Title: BT_1561 DUF4783 domain-containing protein in Bacteroides thetaiotaomicron

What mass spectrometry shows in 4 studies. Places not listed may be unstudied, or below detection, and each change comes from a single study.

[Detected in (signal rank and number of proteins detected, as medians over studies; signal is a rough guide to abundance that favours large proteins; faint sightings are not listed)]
- cultured cells	#1000 of 1900 (2 studies, 870 to 1100)
- cultured cells (Bacteroides thetaiotaomicron with Agathobacter rectalis)	#1100 of 2000 (1 study)

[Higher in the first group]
- glucose-6-phosphate dehydrogenase (BT1221) deletion vs wild type [outer membrane vesicles from cultures of Bacteroides thetaiotaomicron VPI-5482]: 3.2× (n=5)

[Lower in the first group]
- BT1221 (G6PDH) deletion vs wild type [whole cells of Bacteroides thetaiotaomicron VPI-5482]: 2.5× (n=6)
- rokA (glucokinase) deletion vs wild type [whole cells of Bacteroides thetaiotaomicron VPI-5482]: 2.3× (n=5)
- rokA deletion in ppGpp0 background vs ppGpp0 alone [whole cells of Bacteroides thetaiotaomicron VPI-5482]: 1.6× (n=6)